# Danio rerio AHNAK nucleoprotein (ahnak) [F1QZ50]

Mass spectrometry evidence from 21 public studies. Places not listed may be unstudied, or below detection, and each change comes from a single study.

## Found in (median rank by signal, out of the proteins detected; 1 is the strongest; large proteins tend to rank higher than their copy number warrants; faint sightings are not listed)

- sperm [rank 13 of 4700 (1 study)]
- larval trunk [rank 38 of 5700 (1 study)]
- PAC2 cells [rank 52 of 6400 (1 study)]
- atrium [rank 69 of 5300 (1 study)]
- ventricle [rank 130 of 5000 (1 study)]
- testis [rank 92 of 1100 (1 study)]
- larva [rank 190 of 3700 (2 studies, 78 to 310)]
- eye [rank 180 of 1700 (2 studies, 69 to 290)]
- heart ventricle [rank 120 of 440 (1 study)]
- heart [rank 240 of 1200 (1 study)]
- embryo [rank 380 of 2700 (4 studies, 190 to 880)]
- gut [rank 200 of 480 (1 study)]
- liver [rank 1100 of 5200 (1 study)]
- heart atrium [rank 430 of 830 (1 study)]
- endothelial cells [rank 670 of 2000 (1 study)]

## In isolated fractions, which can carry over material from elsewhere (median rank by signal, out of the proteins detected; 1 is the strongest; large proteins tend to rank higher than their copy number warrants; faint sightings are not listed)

- skeletal muscle, mitochondria [rank 45 of 1100 (1 study)]
- heart ventricle, half-decellularized extracellular matrix [rank 35 of 370 (1 study)]
- heart ventricle, decellularized extracellular matrix [rank 45 of 360 (1 study)]
- lens, nucleus [rank 410 of 1500 (1 study)]

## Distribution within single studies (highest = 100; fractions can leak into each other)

- fractions of heart ventricle: decellularized extracellular matrix 100, half-decellularized extracellular matrix 89, whole 23

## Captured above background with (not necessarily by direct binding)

- fully decellularized vs native whole ventricles — ventricles of adult zebrafish hearts — 4.5× (n=3)
- half-decellularized vs native whole ventricles — ventricles of adult zebrafish hearts — 4.1× (n=3)

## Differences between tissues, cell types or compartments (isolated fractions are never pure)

- lens nucleus vs lens cortex — lens of adult wild-type AB zebrafish — 1.8× higher (n=3)